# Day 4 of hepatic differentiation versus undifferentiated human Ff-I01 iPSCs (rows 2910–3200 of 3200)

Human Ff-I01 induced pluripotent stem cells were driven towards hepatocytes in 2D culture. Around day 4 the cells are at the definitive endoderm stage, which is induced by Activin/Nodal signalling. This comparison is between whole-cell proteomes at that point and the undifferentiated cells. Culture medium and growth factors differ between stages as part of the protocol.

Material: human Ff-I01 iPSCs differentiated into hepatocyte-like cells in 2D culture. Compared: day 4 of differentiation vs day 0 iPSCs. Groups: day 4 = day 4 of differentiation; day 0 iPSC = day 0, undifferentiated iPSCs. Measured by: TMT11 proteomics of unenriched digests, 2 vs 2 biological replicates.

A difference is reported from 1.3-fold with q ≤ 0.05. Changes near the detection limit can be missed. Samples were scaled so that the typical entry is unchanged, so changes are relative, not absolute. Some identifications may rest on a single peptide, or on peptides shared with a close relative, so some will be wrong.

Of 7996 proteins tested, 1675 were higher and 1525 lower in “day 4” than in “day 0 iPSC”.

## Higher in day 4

| symbol | fold change |
| --- | --- |
| CCNT1 | 1.5× |
| ALKBH5 | 1.5× |
| ADAM17 | 1.5× |
| HSPA13 | 1.5× |
| FEN1 | 1.5× |
| TMA7 | 1.5× |
| LMNB1 | 1.5× |
| BLTP3B | 1.5× |
| KIN | 1.5× |
| EPHB2 | 1.5× |
| ZNF768 | 1.5× |
| NANS | 1.5× |
| RSPRY1 | 1.5× |
| PACSIN2 | 1.5× |
| CC2D1B | 1.5× |
| AMFR | 1.5× |
| BCL2L12 | 1.5× |
| RBP1 | 1.5× |
| ATP6V1G1 | 1.5× |
| YTHDF1 | 1.5× |
| PARD3 | 1.5× |
| ZNF292 | 1.5× |
| HELZ | 1.5× |
| E9PPU0 | 1.5× |
| CLCC1 | 1.5× |
| DMD | 1.5× |
| GM2A | 1.5× |
| CCDC90B | 1.5× |
| DNAJC8 | 1.5× |
| MED18 | 1.5× |
| MARS2 | 1.5× |
| MESD | 1.5× |
| GPR107 | 1.5× |
| ATP5IF1 | 1.5× |
| AKT1 | 1.5× |
| RBM7 | 1.5× |
| DCUN1D3 | 1.5× |
| NUCB1 | 1.5× |
| BLTP1 | 1.5× |
| SPART | 1.5× |
| GFPT1 | 1.5× |
| SCAMP4 | 1.5× |
| MCTS1 | 1.5× |
| ARFRP1 | 1.5× |
| LUZP1 | 1.5× |
| C1GALT1C1 | 1.5× |
| UFL1 | 1.5× |
| RAB5B | 1.5× |
| WWC2 | 1.5× |
| STMN2 | 1.5× |
| NAMPT | 1.4× |
| EEA1 | 1.4× |
| DCP1A | 1.4× |
| ATP6V0D1 | 1.4× |
| DDX17 | 1.4× |
| ELOA | 1.4× |
| CTSZ | 1.4× |
| TBL1XR1 | 1.4× |
| RMDN3 | 1.4× |
| CARS1 | 1.4× |
| MPG | 1.4× |
| SNX18 | 1.4× |
| DAPK1 | 1.4× |
| NPC1 | 1.4× |
| DHX8 | 1.4× |
| CWC25 | 1.4× |
| ARFGAP3 | 1.4× |
| RUFY2 | 1.4× |
| EXOC8 | 1.4× |
| ATP5J2-PTCD1 | 1.4× |
| KGD4 | 1.4× |
| TLK2 | 1.4× |
| SEC31A | 1.4× |
| APAF1 | 1.4× |
| PTPN2 | 1.4× |
| RABGEF1 | 1.4× |
| TMBIM6 | 1.4× |
| ADAM9 | 1.4× |
| DCTN5 | 1.4× |
| TAOK2 | 1.4× |
| BAX | 1.4× |
| ANP32B | 1.4× |
| ATAD3B | 1.4× |
| SEPT11 | 1.4× |
| SPR | 1.4× |
| ATP1B3 | 1.4× |
| GALNS | 1.4× |
| MLF2 | 1.4× |
| BRD3 | 1.4× |
| CMPK1 | 1.4× |
| SAP18 | 1.4× |
| RAPGEF2 | 1.4× |
| KIF2A | 1.4× |
| PIGS | 1.4× |
| ABCD3 | 1.4× |
| VCP | 1.4× |
| UGDH | 1.4× |
| MIA3 | 1.4× |
| PLCG2 | 1.4× |
| MED17 | 1.4× |
| UBL4A | 1.4× |
| POLDIP3 | 1.4× |
| RAB2A | 1.4× |
| C1GALT1 | 1.4× |
| FBLN1 | 1.4× |
| EXOC6B | 1.4× |
| HINT2 | 1.4× |
| GALE | 1.4× |
| PYGL | 1.4× |
| CAP1 | 1.4× |
| TLN2 | 1.4× |
| SRBD1 | 1.4× |
| NOP10 | 1.4× |
| RRAGA | 1.4× |
| TRIP12 | 1.4× |
| SCAMP2 | 1.4× |
| NOL8 | 1.4× |
| ATAD1 | 1.4× |
| GIPC1 | 1.4× |
| EIF2B4 | 1.4× |
| PDIA3 | 1.4× |
| NSUN5 | 1.4× |
| IGBP1 | 1.4× |
| PPP1R10 | 1.4× |
| NMNAT1 | 1.4× |
| PIGT | 1.4× |
| SGTA | 1.4× |
| PRKRIP1 | 1.4× |
| L3MBTL3 | 1.4× |
| SUCLA2 | 1.4× |
| FAIM | 1.4× |
| MTIF2 | 1.4× |
| PFKL | 1.4× |
| YKT6 | 1.4× |
| PDHA1 | 1.4× |
| KIF13B | 1.4× |
| MAP4 | 1.4× |
| RBMX | 1.4× |
| CAAP1 | 1.4× |
| UBE2M | 1.4× |
| ARHGEF1 | 1.4× |
| TSG101 | 1.4× |
| GGPS1 | 1.4× |
| CC2D1A | 1.4× |
| TMF1 | 1.4× |
| ERLEC1 | 1.4× |
| ASH2L | 1.4× |
| KHDRBS3 | 1.4× |
| FAM177A1 | 1.4× |
| HDHD3 | 1.4× |
| CRMP1 | 1.4× |
| RAB4B | 1.4× |
| TOR1A | 1.4× |
| TOX4 | 1.4× |
| PDLIM7 | 1.4× |
| ATP6V1H | 1.4× |
| LASP1 | 1.4× |
| CTAGE5 | 1.4× |
| PPP1R21 | 1.4× |
| SDE2 | 1.4× |
| CMAS | 1.4× |
| SH3BGRL2 | 1.4× |
| SEC24C | 1.4× |
| SFPQ | 1.4× |
| LAMTOR1 | 1.4× |
| LSS | 1.4× |
| NSUN2 | 1.4× |
| RAB1B | 1.4× |
| ANKMY2 | 1.4× |
| DCTN4 | 1.4× |
| HDLBP | 1.4× |
| ACTR10 | 1.4× |
| TXN | 1.4× |
| KIF5B | 1.4× |
| DCTN3 | 1.4× |
| TCF20 | 1.4× |
| COPB2 | 1.4× |
| HNRNPR | 1.4× |
| SORBS3 | 1.3× |
| PAPSS1 | 1.3× |
| CSNK1E | 1.3× |
| PLIN3 | 1.3× |
| TMED3 | 1.3× |
| RERE | 1.3× |
| SNRPE | 1.3× |
| RAC1 | 1.3× |
| ZNF281 | 1.3× |
| CSNK1A1 | 1.3× |
| CD81 | 1.3× |
| DUS2 | 1.3× |
| DCTN2 | 1.3× |
| CEP170 | 1.3× |
| ACTR2 | 1.3× |
| PCNP | 1.3× |
| PRRC2B | 1.3× |
| PRDX5 | 1.3× |
| GOLGA3 | 1.3× |
| PTP4A2 | 1.3× |
| GTF2F1 | 1.3× |
| PPP4R1 | 1.3× |
| SCML2 | 1.3× |
| HEXIM1 | 1.3× |
| NOL10 | 1.3× |
| AATF | 1.3× |
| AKR1B1 | 1.3× |
| VASP | 1.3× |
| COPE | 1.3× |
| CALU | 1.3× |
| UBQLN1 | 1.3× |
| AKAP8L | 1.3× |
| ACTC1 | 1.3× |
| ADPRS | 1.3× |
| ERC1 | 1.3× |
| TPM3 | 1.3× |
| MYO1C | 1.3× |
| EPPK1 | 1.3× |
| FIP1L1 | 1.3× |
| SYNCRIP | 1.3× |
| CAP2 | 1.3× |
| ARCN1 | 1.3× |

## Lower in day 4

| gene name | fold change |
| --- | --- |
| CYFIP1 | 1.4× |
| PHF6 | 1.4× |
| KAT7 | 1.4× |
| PEX19 | 1.4× |
| DDX19A | 1.4× |
| NDUFS3 | 1.4× |
| ZC3H7B | 1.4× |
| PPP6R3 | 1.4× |
| EXOSC5 | 1.4× |
| TNPO1 | 1.4× |
| SH3GLB2 | 1.4× |
| IFT27 | 1.4× |
| UHRF2 | 1.4× |
| RPAP1 | 1.4× |
| PI4K2A | 1.4× |
| HEATR1 | 1.4× |
| MPRIP | 1.4× |
| APEX1 | 1.4× |
| ARMC1 | 1.4× |
| EIF3M | 1.3× |
| TAB1 | 1.3× |
| USP10 | 1.3× |
| CCNK | 1.3× |
| GLA | 1.3× |
| GID8 | 1.3× |
| FDXR | 1.3× |
| EARS2 | 1.3× |
| TPMT | 1.3× |
| DEK | 1.3× |
| RPSA | 1.3× |
| DNAJA3 | 1.3× |
| BACC1 | 1.3× |
| SKIC8 | 1.3× |
| METAP1 | 1.3× |
| FH | 1.3× |
| SKP1 | 1.3× |
| APRT | 1.3× |
| EXOSC2 | 1.3× |
| RPP30 | 1.3× |
| NME7 | 1.3× |
| PPIL1 | 1.3× |
| PREP | 1.3× |
| DNAAF5 | 1.3× |
| LRPPRC | 1.3× |
| TJP1 | 1.3× |
| MYL6 | 1.3× |
| INTS3 | 1.3× |
| ASCC1 | 1.3× |
| GLOD4 | 1.3× |
| SNX5 | 1.3× |
| NUP205 | 1.3× |
| FLAD1 | 1.3× |
| GTPBP10 | 1.3× |
| RTRAF | 1.3× |
| PSMA5 | 1.3× |
| SLIRP | 1.3× |
| OPA1 | 1.3× |
| M0R2C6 | 1.3× |
| RTF1 | 1.3× |
| MYL3 | 1.3× |
| DNAJA2 | 1.3× |
| PSMD10 | 1.3× |
| RO60 | 1.3× |
| TMSB4X | 1.3× |
| UBXN7 | 1.3× |
| RACK1 | 1.3× |
| PRDX6 | 1.3× |
| PFDN4 | 1.3× |
| TCEA1 | 1.3× |
| TBCE | 1.3× |
| GEMIN4 | 1.3× |